**dksA, RNA polymerase-binding transcription factor DksA, Pseudomonas putida**

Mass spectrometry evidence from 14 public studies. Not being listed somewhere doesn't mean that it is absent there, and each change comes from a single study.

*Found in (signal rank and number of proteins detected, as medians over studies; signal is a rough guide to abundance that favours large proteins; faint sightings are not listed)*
* cultured cells; no. 390 of 2000 (14 studies, middle half 270 to 420)

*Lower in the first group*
* Pseudomonas putida KT2440 strain HGL0496 cultured in M9 glucose medium | isoprenol vs no isoprenol | 1.6-fold (n=3)
* Pseudomonas putida KT2440 strain HGL0500 cultured in M9 glucose medium | isoprenol vs no isoprenol | 1.8-fold (n=3)
* Pseudomonas putida KT2440 wild-type strain cultures | acetate vs glucose as carbon source | 3.3-fold (n=3)
* Pseudomonas putida KT2440 engineered strain 2595 | 48 h vs 8 h in tubes | 1.5-fold (n=3)
* Pseudomonas putida KT2440 CRISPRi strains engineered for isoprenol production | CRISPRi PP_0368+PP_0812+PP_0814 vs control strain | 1.9-fold (n=3)
* Pseudomonas putida KT2440 CRISPRi strains engineered for isoprenol production | CRISPRi PP_0812+PP_0813+PP_0814 vs control strain | 2-fold (n=3)
* genome-reduced Pseudomonas putida KT2440 SEM1.4 cells grown on acetate minimal medium | acetate-evolved clone vs parental strain, both grown in 100 mM acetate | 2.7-fold (n=4)
* genome-reduced Pseudomonas putida KT2440 SEM1.4 cells grown on acetate minimal medium | gacA E197K and fabB L77P double mutant vs parental strain, both grown in 100 mM acetate | 2.2-fold (n=4)